# fermt2, Fermitin family homolog 2, Danio rerio

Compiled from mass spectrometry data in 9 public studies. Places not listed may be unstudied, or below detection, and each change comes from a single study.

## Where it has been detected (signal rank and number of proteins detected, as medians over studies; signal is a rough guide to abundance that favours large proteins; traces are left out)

ventricle | #440 of 5000 (1 study)
atrium | #540 of 5300 (1 study)
larval trunk | #1000 of 5700 (1 study)
heart | #500 of 1200 (1 study)
liver | #1100 of 5200 (1 study)
PAC2 cells | #1600 of 6400 (1 study)
gastrointestinal tract | #1000 of 1700 (1 study)
embryo | #2100 of 5700 (2 studies, 1500 to 2700)
endothelial cells | #1300 of 2000 (1 study)